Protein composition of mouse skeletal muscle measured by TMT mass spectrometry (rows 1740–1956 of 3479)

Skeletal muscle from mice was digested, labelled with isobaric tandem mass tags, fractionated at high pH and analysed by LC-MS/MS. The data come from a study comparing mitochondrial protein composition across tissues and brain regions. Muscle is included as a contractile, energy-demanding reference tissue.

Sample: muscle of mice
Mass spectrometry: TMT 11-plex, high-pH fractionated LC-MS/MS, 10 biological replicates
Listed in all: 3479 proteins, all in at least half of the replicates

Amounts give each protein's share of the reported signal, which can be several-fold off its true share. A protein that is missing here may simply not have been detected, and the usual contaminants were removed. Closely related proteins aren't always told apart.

| rank | gene name | accession | protein | share (ppm) |
| --- | --- | --- | --- | --- |
| 1740 | Sgcg | Q9EQ83 | Gamma sarcoglycan | 41 |
| 1741 | Kxd1 | E9QNP0 | KxDL motif-containing protein 1 | 41 |
| 1742 | Acss1 | Q69Z91 | Acetyl-coenzyme A synthetase | 41 |
| 1743 | Ctnnb1 | Q02248 | Catenin beta-1 | 41 |
| 1744 | Rras | P10833 | Ras-related protein R-Ras | 41 |
| 1745 | Luc7l2 | Q7TNC4 | Putative RNA-binding protein Luc7-like 2 | 41 |
| 1746 | Gss | P51855 | Glutathione synthetase | 41 |
| 1747 | Cacybp | Q9CXW3 | Calcyclin-binding protein | 41 |
| 1748 | Itsn1 | Q9Z0R4 | Intersectin-1 | 41 |
| 1749 | Tollip | Q8BQL7 | Uncharacterized protein | 41 |
| 1750 | Pnpt1 | Q3TN29 | Uncharacterized protein | 41 |
| 1751 | Deptor | B2ZRS3 | Depdc6-001 | 41 |
| 1752 | Amacr | O09174 | Alpha-methylacyl-CoA racemase | 41 |
| 1753 | Dusp28 | Q8BTR5 | Dual specificity phosphatase 28 | 41 |
| 1754 | Tmed9 | Q3TFU8 | Uncharacterized protein | 41 |
| 1755 | Timm9 | Q9WV98 | Mitochondrial import inner membrane translocase subunit Tim9 | 41 |
| 1756 | Tpd52 | F8WHQ1 | Tumor protein D52 | 41 |
| 1757 | Mtm1 | Q9Z2C5 | Myotubularin | 41 |
| 1758 | Lxn | Q14BZ3 | Latexin | 41 |
| 1759 | Eri3 | Q8C460 | ERI1 exoribonuclease 3 | 41 |
| 1760 | Zmpste24 | B9EHY2 | Zinc metallopeptidase, STE24 homolog (S. cerevisiae) | 41 |
| 1761 | Vcan | Q62059 | Versican core protein | 40 |
| 1762 | Uros | Q3UG55 | Uroporphyrinogen III synthase, isoform CRA_a | 40 |
| 1763 | Ctsl | Q3TNC8 | Uncharacterized protein | 40 |
| 1764 | Gna13 | P27601 | Guanine nucleotide-binding protein subunit alpha-13 | 40 |
| 1765 | Clpx | Q9JHS4 | ATP-dependent clpX-like chaperone, mitochondrial | 40 |
| 1766 | Rock2 | A0A1Y7VMN0 | Rho-associated protein kinase 2 | 40 |
| 1767 | Prrc2c | S4R294 | Protein PRRC2C | 40 |
| 1768 | Get3 | O54984 | ATPase GET3 | 40 |
| 1769 | Tmem109 | Q3UBX0 | Voltage-gated monoatomic cation channel TMEM109 | 40 |
| 1770 | Ca1 | P13634 | Carbonic anhydrase 1 | 40 |
| 1771 | Eif4g3 | A0A0N4SVL0 | Eukaryotic translation initiation factor 4 gamma 3 | 40 |
| 1772 | Naa50 | Q6PGB6 | N-alpha-acetyltransferase 50 | 40 |
| 1773 | Rexo2 | Q3T9B4 | Uncharacterized protein | 40 |
| 1774 | Copg1 | Q9QZE5 | Coatomer subunit gamma-1 | 40 |
| 1775 | Lamp1 | Q9DC13 | Lysosomal membrane glycoprotein 1, isoform CRA_a | 40 |
| 1776 | Snx27 | Q3UHD6 | Sorting nexin-27 | 40 |
| 1777 | Kif1c | Q6A011 | MKIAA0706 protein | 40 |
| 1778 | Anpep | P97449 | Aminopeptidase N | 40 |
| 1779 | Tom1l2 | Q5SRX1 | TOM1-like protein 2 | 40 |
| 1780 | Hdhd5 | Q91WM2 | Haloacid dehalogenase-like hydrolase domain-containing 5 | 40 |
| 1781 | Mrpl19 | Q9D338 | Large ribosomal subunit protein bL19m | 40 |
| 1782 | Aldh5a1 | Q8BWF0 | Succinate-semialdehyde dehydrogenase, mitochondrial | 40 |
| 1783 | S100a4 | P07091 | Protein S100-A4 | 40 |
| 1784 | Rab5b | Q0PD56 | small monomeric GTPase | 40 |
| 1785 | Pgrmc2 | Q80UU9 | Membrane-associated progesterone receptor component 2 | 40 |
| 1786 | Syne1 | A0A1L1STC6 | Nesprin-1 | 40 |
| 1787 | Scn1b | P97952 | Sodium channel regulatory subunit beta-1 | 40 |
| 1788 | Tf | Q921I1 | Serotransferrin | 40 |
| 1789 | Mrps35 | A0A0R4J0L6 | 28S ribosomal protein S35, mitochondrial | 39 |
| 1790 | Uchl5 | Q9WUP7 | Ubiquitin carboxyl-terminal hydrolase isozyme L5 | 39 |
| 1791 | Itih5 | Q8BJD1 | Inter-alpha-trypsin inhibitor heavy chain H5 | 39 |
| 1792 | Fam114a2 | Q8VE88 | Protein FAM114A2 | 39 |
| 1793 | Dbnl | Q62418 | Drebrin-like protein | 39 |
| 1794 | Rab8b | P61028 | Ras-related protein Rab-8B | 39 |
| 1795 | Pakap | Q99L95 | Akap2 protein | 39 |
| 1796 | Bag2 | Q91YN9 | BAG family molecular chaperone regulator 2 | 39 |
| 1797 | Serpinf1 | P97298 | Pigment epithelium-derived factor | 39 |
| 1798 | Fxn | Q3TV21 | Frataxin | 39 |
| 1799 | Gm20498 | E9PVN6 | Predicted gene 20498 | 39 |
| 1800 | Wbp11 | Q3U6Q1 | Uncharacterized protein | 39 |
| 1801 | Rtca | A0A1S6GWI5 | Uncharacterized protein | 39 |
| 1802 | Mrpl46 | Q9EQI8 | Large ribosomal subunit protein mL46 | 39 |
| 1803 | Arf4 | P61750 | ADP-ribosylation factor 4 | 39 |
| 1804 | Nae1 | Q3UK27 | NEDD8-activating enzyme E1 regulatory subunit | 39 |
| 1805 | Txndc17 | Q9CQM5 | Thioredoxin domain-containing protein 17 | 38 |
| 1806 | Eno1 | B0QZL1 | Alpha-enolase | 38 |
| 1807 | Stk38 | Q91VJ4 | Serine/threonine-protein kinase 38 | 38 |
| 1808 | Asl | Q3UUH0 | Uncharacterized protein | 38 |
| 1809 | Clta | B1AWD9 | Clathrin light chain | 38 |
| 1810 | Ubtf | P25976 | Nucleolar transcription factor 1 | 38 |
| 1811 | Snrnp200 | Q6P4T2 | U5 small nuclear ribonucleoprotein 200 kDa helicase | 38 |
| 1812 | Ppp2r5d | Q7TNL5 | Serine/threonine-protein phosphatase 2A 56 kDa regulatory subunit | 38 |
| 1813 | Palmd | A0A0R4J0J0 | Palmdelphin | 38 |
| 1814 | Nudt2 | P56380 | Bis(5'-nucleosyl)-tetraphosphatase [asymmetrical] | 38 |
| 1815 | Tsc22d3 | Q9Z2S7 | TSC22 domain family protein 3 | 38 |
| 1816 | Ptms | Q66JR8 | Ptms protein | 38 |
| 1817 | Slirp | Q14AR0 | RIKEN cDNA 1810035L17, isoform CRA_a | 38 |
| 1818 | Wbp2 | Q9DBP6 | Uncharacterized protein | 38 |
| 1819 | Stk24 | Q3U3T6 | Uncharacterized protein | 38 |
| 1820 | Ntpcr | Q9CQA9 | Cancer-related nucleoside-triphosphatase homolog | 38 |
| 1821 | Thumpd1 | Q99J36 | THUMP domain-containing protein 1 | 38 |
| 1822 | Mrps5 | Q99N87 | Small ribosomal subunit protein uS5m | 38 |
| 1823 | Ccs | Q9WU84 | Copper chaperone for superoxide dismutase | 38 |
| 1824 | Ncam1 | P13595 | Neural cell adhesion molecule 1 | 38 |
| 1825 | Chmp1b | Q3TJ28 | Charged multivesicular body protein 1b | 38 |
| 1826 | Sec24c | G3X972 | SEC24 related gene family, member C (S. cerevisiae), isoform CRA_a | 38 |
| 1827 | Tnpo1 | Q8BFY9 | Transportin-1 | 38 |
| 1828 | Gcdh | A0A0A0MQ68 | Glutaryl-CoA dehydrogenase, mitochondrial | 38 |
| 1829 | Vps26a | P40336 | Vacuolar protein sorting-associated protein 26A | 38 |
| 1830 | Pdcl3 | Q8BVF2 | Phosducin-like protein 3 | 38 |
| 1831 | Smc3 | Q9CW03 | Structural maintenance of chromosomes protein 3 | 38 |
| 1832 | Igfn1 | Q3KNY0 | Immunoglobulin-like and fibronectin type III domain-containing protein 1 | 38 |
| 1833 | Ube2v2 | Q9D2M8 | Ubiquitin-conjugating enzyme E2 variant 2 | 38 |
| 1834 | Esyt1 | Q3U7R1 | Extended synaptotagmin-1 | 37 |
| 1835 | Erc1 | F8VPM7 | ELKS/Rab6-interacting/CAST family member 1 | 37 |
| 1836 | Chmp5 | Q9D7S9 | Charged multivesicular body protein 5 | 37 |
| 1837 | Alad | P10518 | Delta-aminolevulinic acid dehydratase | 37 |
| 1838 | Srrt | Q99MR6 | Serrate RNA effector molecule homolog | 37 |
| 1839 | Gclm | O09172 | Glutamate--cysteine ligase regulatory subunit | 37 |
| 1840 | Bdh1 | Q80XN0 | D-beta-hydroxybutyrate dehydrogenase, mitochondrial | 37 |
| 1841 | Tcerg1 | Q8CGF7 | Transcription elongation regulator 1 | 37 |
| 1842 | Pm20d2 | A3KG59 | Xaa-Arg dipeptidase | 37 |
| 1843 | Trim63 | F8VPZ1 | E3 ubiquitin-protein ligase TRIM63 | 37 |
| 1844 | Ezr | Q3UL48 | Uncharacterized protein | 37 |
| 1845 | Spryd4 | Q91WK1 | SPRY domain-containing protein 4 | 37 |
| 1846 | Nmnat3 | Q99JR6 | Nicotinamide/nicotinic acid mononucleotide adenylyltransferase 3 | 37 |
| 1847 | Kcmf1 | Q80UY2 | E3 ubiquitin-protein ligase KCMF1 | 37 |
| 1848 | Sypl1 | O09117 | Synaptophysin-like protein 1 | 37 |
| 1849 | Pmp2 | P24526 | Myelin P2 protein | 37 |
| 1850 | Mrrf | Q9D6S7 | Ribosome-recycling factor, mitochondrial | 37 |
| 1851 | Cd163 | Q2VLH6 | Scavenger receptor cysteine-rich type 1 protein M130 | 37 |
| 1852 | Crk | Q5ND51 | V-crk sarcoma virus CT10 oncogene homolog (Avian), isoform CRA_a | 37 |
| 1853 | Btf3l4 | Q78IG7 | Transcription factor BTF3 | 37 |
| 1854 | Rtn4ip1 | A0A0R4J0S3 | Reticulon 4 interacting protein 1 | 37 |
| 1855 | Vps13c | Q8BX70 | Intermembrane lipid transfer protein VPS13C | 36 |
| 1856 | Igkv8-30 | Q52L64 | ENSMUSG00000076577 protein | 36 |
| 1857 | Nptn | P97300 | Neuroplastin | 36 |
| 1858 | Copg2 | Q9QXK3 | Coatomer subunit gamma-2 | 36 |
| 1859 | Srsf11 | E9Q6E5 | Serine/arginine-rich-splicing factor 11 | 36 |
| 1860 | Nck1 | Q99M51 | SH2/SH3 adapter protein Nck1 | 36 |
| 1861 | Chmp3 | Q9CQ10 | Charged multivesicular body protein 3 | 36 |
| 1862 | Eps15 | H3BK65 | Epidermal growth factor receptor substrate 15 | 36 |
| 1863 | Anp32e | P97822 | Acidic leucine-rich nuclear phosphoprotein 32 family member E | 36 |
| 1864 | Sf3a1 | Q8K4Z5 | Splicing factor 3A subunit 1 | 36 |
| 1865 | Larp1 | Q6ZQ58 | La-related protein 1 | 36 |
| 1866 | Rilp | Q14AQ2 | Rab interacting lysosomal protein | 36 |
| 1867 | Myh10 | Q3UH59 | Myosin-10 | 36 |
| 1868 | Nedd8 | P29595 | Ubiquitin-like protein NEDD8 | 36 |
| 1869 | Retn | Q5BMX4 | Resistin | 36 |
| 1870 | Timm8b | P62077 | Mitochondrial import inner membrane translocase subunit Tim8 B | 36 |
| 1871 | Bola2 | Q8BGS2 | BolA-like protein 2 | 36 |
| 1872 | Triobp | Q99KW3 | TRIO and F-actin-binding protein | 36 |
| 1873 | Usp2 | O88623 | Ubiquitin carboxyl-terminal hydrolase 2 | 35 |
| 1874 | Prpsap1 | B1AT82 | MCG6846, isoform CRA_c | 35 |
| 1875 | Sept8 | B1AQZ0 | Septin-8 | 35 |
| 1876 | Serpinf2 | Q61247 | Alpha-2-antiplasmin | 35 |
| 1877 | Actr1b | Q8R5C5 | Beta-centractin | 35 |
| 1878 | Pgm5 | Q8BZF8 | Phosphoglucomutase-like protein 5 | 35 |
| 1879 | Itih4 | A6X935 | Inter alpha-trypsin inhibitor, heavy chain 4 | 35 |
| 1880 | Akt1s1 | E9QKI4 | Proline-rich AKT1 substrate 1 | 35 |
| 1881 | Nek9 | Q69Z43 | MKIAA1995 protein | 35 |
| 1882 | Adhfe1 | Q8R0N6 | Hydroxyacid-oxoacid transhydrogenase, mitochondrial | 35 |
| 1883 | Cpsf6 | H3BJW3 | Cleavage and polyadenylation-specificity factor subunit 6 | 35 |
| 1884 | Cbx5 | Q61686 | Chromobox protein homolog 5 | 35 |
| 1885 | Htra2 | Q3UJR3 | Uncharacterized protein | 35 |
| 1886 | Arpc5l | Q9D898 | Actin-related protein 2/3 complex subunit 5-like protein | 35 |
| 1887 | Nudt9 | Q8BVU5 | ADP-ribose pyrophosphatase, mitochondrial | 35 |
| 1888 | Prmt5 | A0A0R4J049 | Protein arginine N-methyltransferase 5 | 35 |
| 1889 | Wnk1 | P83741 | Serine/threonine-protein kinase WNK1 | 35 |
| 1890 | Aspscr1 | Q8VBT9 | Tether containing UBX domain for GLUT4 | 35 |
| 1891 | Appl1 | Q8K3H0 | DCC-interacting protein 13-alpha | 35 |
| 1892 | Bphl | Q3TDN8 | Uncharacterized protein | 35 |
| 1893 | Hdgfl2 | Q3UMU9 | Hepatoma-derived growth factor-related protein 2 | 35 |
| 1894 | Qki | Q9QYS9 | KH domain-containing RNA-binding protein QKI | 35 |
| 1895 | Ptma | Q3UA54 | Uncharacterized protein | 35 |
| 1896 | Tmod3 | Q3TFA9 | Uncharacterized protein | 34 |
| 1897 | Pkn1 | P70268 | Serine/threonine-protein kinase N1 | 34 |
| 1898 | Dffa | Q8C535 | DNAation factor, alpha subunit | 34 |
| 1899 | Trappc3 | Q3U9K9 | Trafficking protein particle complex subunit | 34 |
| 1900 | Ppp6c | Q9CQR6 | Serine/threonine-protein phosphatase 6 catalytic subunit | 34 |
| 1901 | Mfap5 | Q9QZJ6 | Microfibrillar-associated protein 5 | 34 |
| 1902 | Erlin2 | Q8BFZ9 | Erlin-2 | 34 |
| 1903 | Cnn1 | B2RSH3 | Calponin | 34 |
| 1904 | Mob4 | Q3UGM5 | Uncharacterized protein | 34 |
| 1905 | Glrx | Q3U6L3 | Glutaredoxin, isoform CRA_a | 34 |
| 1906 | Sod3 | O88592 | Superoxide dismutase | 34 |
| 1907 | H3-5 | P02301 | Histone H3.3C | 34 |
| 1908 | Atp2a3 | Q64518 | Sarcoplasmic/endoplasmic reticulum calcium ATPase 3 | 34 |
| 1909 | Ciapin1 | F8WIK0 | Anamorsin | 34 |
| 1910 | Pitpnb | Q8JZZ5 | Phosphatidylinositol transfer protein beta isoform | 34 |
| 1911 | Ufc1 | Q9CR09 | Ubiquitin-fold modifier-conjugating enzyme 1 | 34 |
| 1912 | Kgd4 | Q9CQX8 | Alpha-ketoglutarate dehydrogenase component 4 | 34 |
| 1913 | Ndufa11 | G5E814 | NADH dehydrogenase [ubiquinone] 1 alpha subcomplex subunit 11 | 34 |
| 1914 | Rbmx | Q9WV02 | RNA-binding motif protein, X chromosome | 34 |
| 1915 | Igfbp5 | Q3UQV0 | Insulin-like growth factor binding protein 5, isoform CRA_a | 33 |
| 1916 | Prnp | Q3TZI7 | Major prion protein | 33 |
| 1917 | Pcyt2 | Q3USD5 | Phosphate cytidylyltransferase 2, ethanolamine, isoform CRA_a | 33 |
| 1918 | Cd34 | Q543B6 | CD34 antigen, isoform CRA_b | 33 |
| 1919 | Alkbh3 | Q8K1E6 | Alpha-ketoglutarate-dependent dioxygenase alkB homolog 3 | 33 |
| 1920 | Ppih | Q9D868 | Peptidyl-prolyl cis-trans isomerase H | 33 |
| 1921 | Col18a1 | E9QPX1 | Collagen alpha-1(XVIII) chain | 33 |
| 1922 | Eif5b | Q05D44 | Eukaryotic translation initiation factor 5B | 33 |
| 1923 | Ublcp1 | Q8BGR9 | Ubiquitin-like domain-containing CTD phosphatase 1 | 33 |
| 1924 | Ppil1 | B9EJX8 | Peptidyl-prolyl cis-trans isomerase | 33 |
| 1925 | Nap1l1 | E9PW66 | Nucleosome assembly protein 1-like 1 | 33 |
| 1926 | Prkca | Q4VA93 | Protein kinase C | 33 |
| 1927 | Fam162a | Q9D6U8 | Protein FAM162A | 33 |
| 1928 | Rragd | B1AWT3 | Ras-related GTP-binding protein D | 33 |
| 1929 | Nlrx1 | Q3TL44 | NLR family member X1 | 33 |
| 1930 | Mydgf | Q9CPT4 | Myeloid-derived growth factor | 33 |
| 1931 | Erh | G3UW85 | Enhancer of rudimentary homolog | 33 |
| 1932 | Gtpbp1 | O08582 | GTP-binding protein 1 | 33 |
| 1933 | Gm10320 | E9PW43 | Protein transport protein Sec61 subunit beta | 33 |
| 1934 | Adprhl1 | Q8BGK2 | Inactive ADP-ribosyltransferase ARH2 | 33 |
| 1935 | Pdk1 | Q8BFP9 | [Pyruvate dehydrogenase (acetyl-transferring)] kinase isozyme 1, mitochondrial | 32 |
| 1936 | Atp6v1f | Q9D1K2 | V-type proton ATPase subunit F | 32 |
| 1937 | Acat2 | Q8CAY6 | Acetyl-CoA acetyltransferase, cytosolic | 32 |
| 1938 | Nub1 | A0A0G2JGQ4 | NEDD8 ultimate buster 1 | 32 |
| 1939 | Rbm8a | Q9CWZ3 | RNA-binding protein 8A | 32 |
| 1940 | Lin7c | O88952 | Protein lin-7 homolog C | 32 |
| 1941 | Hnrnph3 | D3Z3N4 | Heterogeneous nuclear ribonucleoprotein H3 | 32 |
| 1942 | Vps25 | A2A4J8 | Vacuolar protein-sorting-associated protein 25 | 32 |
| 1943 | Mup11 | P04938 | Major urinary protein 11 | 32 |
| 1944 | Mrps27 | Q8BK72 | Small ribosomal subunit protein mS27 | 32 |
| 1945 | Edc4 | G5E896 | Enhancer of mRNA decapping 4, isoform CRA_b | 32 |
| 1946 | Add1 | Q8K232 | Adducin 1 (Alpha) | 32 |
| 1947 | Arf5 | P84084 | ADP-ribosylation factor 5 | 32 |
| 1948 | Sqor | Q9R112 | Sulfide:quinone oxidoreductase, mitochondrial | 32 |
| 1949 | Optn | Q8K3K8 | Optineurin | 32 |
| 1950 | Arglu1 | Q3UL36 | Arginine and glutamate-rich protein 1 | 32 |
| 1951 | Manf | Q9CXI5 | Mesencephalic astrocyte-derived neurotrophic factor | 32 |
| 1952 | Crip2 | Q9DCT8 | Cysteine-rich protein 2 | 31 |
| 1953 | Setd3 | Q91WC0 | Actin-histidine N-methyltransferase | 31 |
| 1954 | Api5 | Q3UYQ4 | Uncharacterized protein | 31 |
| 1955 | Mrpl1 | Q99N96 | Large ribosomal subunit protein uL1m | 31 |
| 1956 | Q8VE95 | Q8VE95 | UPF0598 protein C8orf82 homolog | 31 |